Title: Gallus gallus LOC424401 14 kDa phosphohistidine phosphatase

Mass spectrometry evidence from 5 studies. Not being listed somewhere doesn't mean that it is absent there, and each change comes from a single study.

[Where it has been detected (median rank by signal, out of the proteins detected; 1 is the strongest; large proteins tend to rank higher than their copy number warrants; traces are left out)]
  breast muscle: no. 210 of 1300 (1 study)
  skeletal muscle: no. 260 of 1000 (1 study)
  chondrogenic micromass culture: no. 1900 of 5900 (1 study)
  bursa of Fabricius (Gallus gallus with Reticuloendotheliosis virus): no. 2200 of 5600 (1 study)
  DT40 cells: no. 3300 of 6100 (1 study)

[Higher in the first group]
  chondrogenic micromass cultures from chicken embryonic limb bud chondroprogenitor cells; day 15 vs day 1 of chondrogenic culture: 2.6x (n=3)
  chondrogenic micromass cultures from chicken embryonic limb bud chondroprogenitor cells; day 6 vs day 1 of chondrogenic culture: 3x (n=3)